# DHS2 – Phospho-2-dehydro-3-deoxyheptonate aldolase 2, chloroplastic, Arabidopsis thaliana [Q00218]

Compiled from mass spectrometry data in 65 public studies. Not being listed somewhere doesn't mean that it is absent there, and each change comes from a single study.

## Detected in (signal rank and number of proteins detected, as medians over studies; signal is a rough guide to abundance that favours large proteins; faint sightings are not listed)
• shoot — rank 620 of 4400 (5 studies, 510 to 930)
• seedling — rank 700 of 3800 (19 studies, middle half 580 to 880)
• rosette — rank 700 of 3100 (4 studies, 290 to 800)
• leaf epidermis — rank 830 of 3700 (1 study)
• leaf — rank 690 of 2500 (15 studies, middle half 570 to 780)
• whole plant — rank 980 of 4600 (5 studies, 560 to 1300)
• seedling (Arabidopsis thaliana with Actinacidiphila cocklensis) — rank 770 of 2400 (1 study)
• cell suspension culture — rank 1100 of 4800 (1 study)
• leaf epidermis (Arabidopsis thaliana with Fusarium graminearum) — rank 1000 of 3600 (1 study)
• seedling (Arabidopsis thaliana with Actinacidiphila bryophytorum) — rank 880 of 2400 (1 study)
• seed — rank 1700 of 7800 (1 study)
• cultured cells — rank 1600 of 5100 (2 studies, 1200 to 2000)
• root — rank 1700 of 5700 (6 studies, 580 to 5000)
• dry seed — rank 1300 of 2800 (1 study)
• mature pollen — rank 2100 of 3700 (1 study)

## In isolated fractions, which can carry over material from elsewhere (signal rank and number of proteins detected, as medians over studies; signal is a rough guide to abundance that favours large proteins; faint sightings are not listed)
• chloroplasts — rank 290 of 3700 (1 study)
• leaf, ammonium sulfate fraction — rank 200 of 1300 (1 study)
• leaf, membranes — rank 220 of 1500 (1 study)
• leaf, chloroplasts — rank 250 of 1400 (1 study)
• leaf nuclei, nuclear extract — rank 410 of 1600 (1 study)
• shoot, thylakoids — rank 640 of 2600 (1 study)
• cultured cells, clathrin-coated vesicles — rank 900 of 3400 (1 study)
• cell suspension culture, soluble fraction — rank 1500 of 6000 (1 study)

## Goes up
• 48 h vs 26 h after imbibition — seeds of Arabidopsis thaliana Col-0 — 6.6-fold (n=3)
• clpc1 mutant vs wild type — seedlings of Arabidopsis thaliana Col-0 — 2.9-fold (n=3)
• gun1-101 clpc1 double mutant (20 days) vs wild type (11 days) — seedlings of Arabidopsis thaliana Col-0 — 2.1-fold (n=3)
• 24 h white light vs 0 h (etiolated) — whole seedlings of Arabidopsis thaliana Col-0 grown 3 days in the dark — 2-fold (n=3)
• 48 h white light vs 0 h (etiolated) — whole seedlings of Arabidopsis thaliana Col-0 grown 3 days in the dark — 2.9-fold (n=3)
• 72 h white light vs 0 h (etiolated) — whole seedlings of Arabidopsis thaliana Col-0 grown 3 days in the dark — 3.8-fold (n=3)
• 96 h white light vs 0 h (etiolated) — whole seedlings of Arabidopsis thaliana Col-0 grown 3 days in the dark — 3.7-fold (n=3)

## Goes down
• cycloheximide (24 h) vs no cycloheximide (24 h), wild type — 15-day-old Arabidopsis thaliana Col-0 seedlings grown on MS agar with 1% sucrose — 1.7-fold (n=5)
• lincomycin vs untreated, in Col-0 — 6-day-old Arabidopsis thaliana Col-0 seedlings — 2.5-fold (n=3)
• lincomycin vs untreated, in gun1-102 mutant — 6-day-old Arabidopsis thaliana gun1-102 mutant seedlings — 2.6-fold (n=3)
• carbon starvation vs control with carbon — Arabidopsis thaliana Col-0 plants — 1.7-fold (n=4)
• nitrogen starvation vs control with nitrogen — Arabidopsis thaliana Col-0 plants — 2.2-fold (n=4)
• carbon starvation vs control with carbon, in atg5 knockout — Arabidopsis thaliana plants — 1.8-fold (n=4)
• nitrogen starvation vs control with nitrogen, in atg5 knockout — Arabidopsis thaliana plants — 2.3-fold (n=4); this study has 3 more such comparisons

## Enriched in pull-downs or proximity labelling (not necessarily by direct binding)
• SWP73B-YFP pull-down vs YFP-only control — anti-GFP pull-downs from three-week-old Arabidopsis thaliana plants — 2.6-fold (n=6)
• SWP73A-YFP pull-down vs YFP-only control — anti-GFP pull-downs from three-week-old Arabidopsis thaliana plants — 2.4-fold (n=6)
• TurboID-ROP6 pull-down vs TurboID-YFP alone, both mock-treated — streptavidin pull-downs from 7-day-old Arabidopsis thaliana seedlings expressing TurboID-Venus-ROP6 vs streptavidin pull-downs from 7-day-old Arabidopsis thaliana seedlings expressing TurboID-YFP — 5.1-fold (n=3)